# ced-12 Cell death abnormality protein 12, Caenorhabditis elegans [Q8STE5]

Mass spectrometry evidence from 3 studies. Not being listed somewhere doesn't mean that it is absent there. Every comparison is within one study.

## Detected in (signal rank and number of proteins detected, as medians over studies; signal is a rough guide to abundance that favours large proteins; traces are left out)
young adult — #3700 of 5400 (1 study)

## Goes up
day 6 vs day 0, wild type — insoluble protein aggregates from Caenorhabditis elegans — 1.9× (n=3)

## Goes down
UV-B (60 mJ/cm2, 6 h) vs mock treatment — whole L1 larvae of Caenorhabditis elegans (wild type N2) — 1.8× (n=5)